# Ribosome production factor 2 homolog (RPF2) in Candida albicans

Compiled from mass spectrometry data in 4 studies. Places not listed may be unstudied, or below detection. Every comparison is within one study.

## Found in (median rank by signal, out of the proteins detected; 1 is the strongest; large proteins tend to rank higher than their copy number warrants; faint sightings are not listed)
- cultured cells; rank 1600 of 3600 (3 studies, 630 to 1600)
- bone marrow-derived macrophages (Mus musculus with Candida albicans); rank 4900 of 9300 (1 study)

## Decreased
- Candida albicans SC5314 cells | Lee medium vs YNB minimal medium | 2.4x (n=4)